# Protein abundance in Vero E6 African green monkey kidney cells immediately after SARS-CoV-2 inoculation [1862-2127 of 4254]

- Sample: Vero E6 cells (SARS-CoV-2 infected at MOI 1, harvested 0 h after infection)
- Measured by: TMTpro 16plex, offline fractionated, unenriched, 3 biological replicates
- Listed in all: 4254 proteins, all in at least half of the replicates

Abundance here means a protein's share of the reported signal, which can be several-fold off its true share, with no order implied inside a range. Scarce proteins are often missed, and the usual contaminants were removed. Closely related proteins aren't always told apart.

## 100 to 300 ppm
gene	protein name
A0A0D9QWK1	High mobility group AT-hook 2
A0A0D9QXF7	Proteasome subunit alpha type
A0A0D9QYV0	RRM domain-containing protein
A0A0D9R114	Ubiquitin carboxyl-terminal hydrolase 32
A0A0D9RAW2	Nascent polypeptide-associated complex subunit alpha-like UBA domain-containing protein
A0A0D9RBR0	Large ribosomal subunit protein uL23m
A0A0D9RKE7	Sperm-associated antigen 7
A0A0D9RL54	MICOS complex subunit
A0A0D9S3Q5	40S ribosomal protein S25
A0A0D9S5J4	Cir_N domain-containing protein
A0A0D9SCD2	Pre-mRNA-splicing factor RBM22
A0A0D9SDP4	Large ribosomal subunit protein bL20m
ABCB10	ATP binding cassette subfamily B member 10
ABCC3	ATP binding cassette subfamily C member 3
ACOT9	Acyl-CoA thioesterase 9
ACSF2	Acyl-CoA synthetase family member 2
ADGRL2	Adhesion G protein-coupled receptor L2
ADSS	Adenylosuccinate synthetase isozyme 2
AHCYL1	Adenosylhomocysteinase like 1
AK1	Adenylate kinase isoenzyme 1
AMPD2	AMP deaminase
APEX2	DNA-(apurinic or apyrimidinic site) lyase
APPL1	Adaptor protein, phosphotyrosine interacting with PH domain and leucine zipper 1
ARHGEF11	Rho guanine nucleotide exchange factor 11
ARHGEF12	Rho guanine nucleotide exchange factor 12
ARMC10	Armadillo repeat containing 10
ATG16L1	Autophagy related 16 like 1
ATP2B4	Calcium-transporting ATPase
ATP5F1D	ATP synthase F1 subunit delta
ATP5ME	ATP synthase subunit e, mitochondrial
ATP5PF	ATP synthase-coupling factor 6, mitochondrial
ATP6V1B2	Vacuolar proton pump subunit B
ATR	ATR serine/threonine kinase
ATXN10	Ataxin 10
AUP1	AUP1 lipid droplet regulating VLDL assembly factor
BAIAP2	BAI1 associated protein 2
BCL2L1	BCL2 like 1
BOD1L1	Biorientation of chromosomes in cell division 1 like 1
CBL	E3 ubiquitin-protein ligase CBL
CBX8	Chromobox 8
CCDC51	Coiled-coil domain containing 51
CCNH	Cyclin H
CD109	CD109 molecule
CEMIP	Cell migration inducing hyaluronidase 1
CEMIP2	Cell migration inducing hyaluronidase 2
CENPF	Centromere protein F
CHCHD1	Coiled-coil-helix-coiled-coil-helix domain containing 1
CHD1L	Chromodomain helicase DNA binding protein 1 like
CHMP1A	Charged multivesicular body protein 1A
CIT	Citron Rho-interacting kinase
CLPX	Caseinolytic mitochondrial matrix peptidase chaperone subunit
CNTNAP1	Contactin associated protein 1
COL7A1	Collagen type VII alpha 1 chain
COMMD9	COMM domain containing 9
COX4I1	Cytochrome c oxidase subunit 4I1
CRELD1	Cysteine rich with EGF like domains 1
CROCC	Ciliary rootlet coiled-coil, rootletin
CSE1L	Chromosome segregation 1 like
CSK	Tyrosine-protein kinase
CSNK1D	Casein kinase 1 delta
CTBP2	C-terminal-binding protein 2
CUL4B	Cullin 4B
CXADR	CXADR Ig-like cell adhesion molecule
CYC1	Cytochrome c1
DHCR7	7-dehydrocholesterol reductase
DHX30	DExH-box helicase 30
DHX38	DEAH-box helicase 38
DLD	Dihydrolipoyl dehydrogenase
DPYSL2	Dihydropyrimidinase like 2
DTD1	D-aminoacyl-tRNA deacylase
ECE1	Endothelin converting enzyme 1
EEF1A2	Elongation factor 1-alpha
EHHADH	Enoyl-CoA hydratase and 3-hydroxyacyl CoA dehydrogenase
EHMT2	Euchromatic histone lysine methyltransferase 2
EIF2AK4	Eukaryotic translation initiation factor 2 alpha kinase 4
EIF2B5	Eukaryotic translation initiation factor 2B subunit epsilon
EIF5	Eukaryotic translation initiation factor 5
ELOA	Elongin A
EML4	EMAP like 4
EPB41L3	Erythrocyte membrane protein band 4.1 like 3
ERLIN2	ER lipid raft associated 2
ERP29	Endoplasmic reticulum resident protein 29
EXOC7	Exocyst complex component 7
EXOSC10	Exosome component 10
FAF2	Fas associated factor family member 2
FAM120A	Family with sequence similarity 120A
FAM91A1	Family with sequence similarity 91 member A1
FERMT2	Fermitin family member 2
FHOD1	Formin homology 2 domain containing 1
FLRT3	Fibronectin leucine rich transmembrane protein 3
FMR1	Fragile X mental retardation 1
GABPB1	GA binding protein transcription factor subunit beta 1
GATD3	Glutamine amidotransferase class 1 domain containing 3
GCLM	Glutamate-cysteine ligase modifier subunit
GLYR1	Glyoxylate reductase 1 homolog
GNB1	G protein subunit beta 1
GRHPR	Glyoxylate and hydroxypyruvate reductase
GSDMD	Gasdermin D
GSPT1	G1 to S phase transition 1
GYG2	Glycogenin 2
HAUS6	HAUS augmin like complex subunit 6
HDGF	Heparin binding growth factor
HIST1H2AJ	Histone H2A
HLTF	Helicase like transcription factor
HOMER3	WH1 domain-containing protein
HSPA14	Heat shock protein family A (Hsp70) member 14
HTATSF1	HIV-1 Tat specific factor 1
IFT140	Intraflagellar transport 140
IGBP1	Immunoglobulin binding protein 1
ILVBL	IlvB acetolactate synthase like
INHBA	Inhibin subunit beta A
INPPL1	Inositol polyphosphate phosphatase like 1
ITCH	E3 ubiquitin-protein ligase
ITGA5	Integrin subunit alpha 5
ITGAV	Integrin subunit alpha V
ITGB3	Integrin beta
KDSR	3-ketodihydrosphingosine reductase
KPNA4	Importin subunit alpha
LNPK	Lunapark, ER junction formation factor
MBD3	Methyl-CpG binding domain protein 3
MCM3AP	Minichromosome maintenance complex component 3 associated protein
MDP1	Magnesium dependent phosphatase 1
MECR	Mitochondrial trans-2-enoyl-CoA reductase
MED16	Mediator of RNA polymerase II transcription subunit 16
METTL26	Methyltransferase like 26
MGA	MAX dimerization protein MGA
MICAL1	Microtubule associated monooxygenase, calponin and LIM domain containing 1
MIEF1	Mitochondrial elongation factor 1
MINK1	Misshapen like kinase 1
MIPEP	Mitochondrial intermediate peptidase
MLYCD	Malonyl-CoA decarboxylase
MPRIP	Myosin phosphatase Rho-interacting protein
MRFAP1	Morf4 family associated protein 1
MRPL15	Mitochondrial ribosomal protein L15
MRPL9	Mitochondrial ribosomal protein L9
MRPS21	Mitochondrial ribosomal protein S21
MRPS6	Mitochondrial ribosomal protein S6
MRTFA	Myocardin related transcription factor A
MTHFD1L	Methylenetetrahydrofolate dehydrogenase (NADP+ dependent) 1 like
MTOR	Serine/threonine-protein kinase mTOR
MYCBP	MYC binding protein
NAA25	N(alpha)-acetyltransferase 25, NatB auxiliary subunit
NAT10	RNA cytidine acetyltransferase
NBAS	Neuroblastoma amplified sequence
NCSTN	Nicastrin
NDUFA6	NADH dehydrogenase [ubiquinone] 1 alpha subcomplex subunit 6
NDUFB6	NADH:ubiquinone oxidoreductase subunit B6
NDUFS2	NADH:ubiquinone oxidoreductase core subunit S2
NDUFS3	NADH:ubiquinone oxidoreductase core subunit S3
NGLY1	N-glycanase 1
NLN	Neurolysin
NOL11	Nucleolar protein 11
NOL8	Nucleolar protein 8
NT5C2	5-nucleotidase, cytosolic II
ORMDL1	ORM1-like protein
PARP12	Poly(ADP-ribose) polymerase family member 12
PARS2	Prolyl-tRNA synthetase 2, mitochondrial
PAWR	Pro-apoptotic WT1 regulator
PCNA	Proliferating cell nuclear antigen
PDE1C	Phosphodiesterase
PDXK	Pyridoxal kinase
PDZD11	PDZ domain-containing protein
PFKFB2	6-phosphofructo-2-kinase/fructose-2,6-biphosphatase 2
PGM3	Phosphoacetylglucosamine mutase
PI4KA	Phosphatidylinositol 4-kinase alpha
PIP4K2C	Phosphatidylinositol-5-phosphate 4-kinase type 2 gamma
PLCD1	Phosphoinositide phospholipase C
PLEKHG3	Pleckstrin homology and RhoGEF domain containing G3
PMM2	Phosphomannomutase
PNISR	PNN interacting serine and arginine rich protein
POLR2L	RNA polymerase II subunit L
POLR3A	DNA-directed RNA polymerase subunit
PPIG	Peptidylprolyl isomerase G
PPM1B	PPM-type phosphatase domain-containing protein
PPME1	Protein phosphatase methylesterase 1
PPP1R21	Protein phosphatase 1 regulatory subunit 21
PPP1R9B	Protein phosphatase 1 regulatory subunit 9B
PPP2R5C	Serine/threonine-protein phosphatase 2A 56 kDa regulatory subunit
PPWD1	Peptidylprolyl isomerase domain and WD repeat containing 1
PRKCD	Protein kinase C delta type
PRMT7	Protein arginine N-methyltransferase
PSMA4	Proteasome subunit alpha type
PSMD9	PDZ domain-containing protein
PTGES2	Prostaglandin E synthase 2
PTPRA	Protein tyrosine phosphatase receptor type A
RAB5B	RAB5B, member RAS oncogene family
RABEP1	Rabaptin, RAB GTPase binding effector protein 1
RABL6	RAB, member RAS oncogene family like 6
RAI14	Retinoic acid induced 14
RALBP1	RalA binding protein 1
RAPH1	Ras association (RalGDS/AF-6) and pleckstrin homology domains 1
RASA3	RAS p21 protein activator 3
RB1CC1	RB1 inducible coiled-coil 1
RBM45	RNA binding motif protein 45
RBM5	RNA binding motif protein 5
RCL1	RNA terminal phosphate cyclase like 1
RECQL	RecQ like helicase
RECQL5	ATP-dependent DNA helicase
REPS1	RALBP1 associated Eps domain containing 1
RGS3	Regulator of G protein signaling 3
RIN1	Ras and Rab interactor 1
RIPK2	Receptor interacting serine/threonine kinase 2
RNASEH2A	Ribonuclease
RRAGB	Ras related GTP binding B
SAP18	Sin3A associated protein 18
SCAF4	SR-related CTD associated factor 4
SCAMP2	Secretory carrier membrane protein 2
SCARB2	Scavenger receptor class B member 2
SCRN3	Secernin 3
SDHAF2	Succinate dehydrogenase assembly factor 2, mitochondrial
SEC16A	Protein transport protein sec16
SEC61B	Protein transport protein Sec61 subunit beta
SFXN2	Sidoreflexin
SH2D4A	SH2 domain containing 4A
SH3BGRL	SH3 domain-binding glutamic acid-rich-like protein
SH3PXD2B	SH3 and PX domains 2B
SHFL	Shiftless antiviral inhibitor of ribosomal frameshifting
SIPA1L3	Signal induced proliferation associated 1 like 3
SIRT5	NAD-dependent protein deacylase sirtuin-5, mitochondrial
SMAD3	Mothers against decapentaplegic homolog
SMARCA2	SWI/SNF related, matrix associated, actin dependent regulator of chromatin, subfamily a, member 2
SMARCAD1	Uncharacterized protein
SMG1	SMG1 nonsense mediated mRNA decay associated PI3K related kinase
SNRPB	Small nuclear ribonucleoprotein-associated protein
SORBS1	Sorbin and SH3 domain containing 1
SPC25	SPC25 component of NDC80 kinetochore complex
SRCAP	Snf2 related CREBBP activator protein
SRFBP1	Serum response factor binding protein 1
SRI	Sorcin
SRSF7	Serine and arginine rich splicing factor 7
SSNA1	SS nuclear autoantigen 1
STX18	Syntaxin 18
STX7	Syntaxin 7
SYNJ2	Synaptojanin 2
TANC1	Tetratricopeptide repeat, ankyrin repeat and coiled-coil containing 1
TBC1D10B	TBC1 domain family member 10B
TECR	Trans-2,3-enoyl-CoA reductase
THYN1	Thymocyte nuclear protein 1
TIPRL	TOR signaling pathway regulator
TMA16	Translation machinery associated 16 homolog
TNIK	TRAF2 and NCK interacting kinase
TOPBP1	DNA topoisomerase II binding protein 1
TRIM26	Tripartite motif containing 26
TRIM56	Tripartite motif containing 56
TSEN2	tRNA-splicing endonuclease subunit Sen2
TSPYL1	TSPY like 1
UBR5	Ubiquitin protein ligase E3 component n-recognin 5
UBXN1	UBX domain protein 1
UCHL1	Ubiquitin carboxyl-terminal hydrolase
USP10	Ubiquitin carboxyl-terminal hydrolase
UTP18	UTP18 small subunit processome component
UTP4	UTP4 small subunit processome component
VAMP5	Vesicle associated membrane protein 5
VDAC2	Voltage dependent anion channel 2
VPS16	Vacuolar protein sorting-associated protein 16 homolog
VPS41	Vacuolar protein sorting-associated protein 41 homolog
WASHC1	WASH complex subunit 1
WDR6	WD repeat domain 6
WDR76	WD repeat-containing protein 76
YAP1	Yes associated protein 1
YARS	Tyrosine--tRNA ligase
YTHDF3	YTH N6-methyladenosine RNA binding protein 3
ZC3H14	Zinc finger CCCH-type containing 14
ZC3HAV1	Poly [ADP-ribose] polymerase
ZNF385A	Zinc finger protein 385A
ZNF655	Zinc finger protein 655